trim69.1 – Tripartite motif-containing 69, gene 1, Xenopus tropicalis

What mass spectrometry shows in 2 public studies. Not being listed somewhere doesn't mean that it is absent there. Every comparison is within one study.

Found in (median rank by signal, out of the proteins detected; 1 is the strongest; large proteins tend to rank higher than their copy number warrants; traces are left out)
toe tip	rank 630 of 2300 (1 study)
back skin	rank 680 of 2100 (1 study)
embryo	rank 1000 of 1900 (1 study)
toe tip with claw	rank 1100 of 2100 (1 study)

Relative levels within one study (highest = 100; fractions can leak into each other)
toe tip 100, back skin 58, toe tip with claw 20

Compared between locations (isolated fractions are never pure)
Xenopus tropicalis | clawed inner toe tips vs back skin | 2.9x lower (n=3)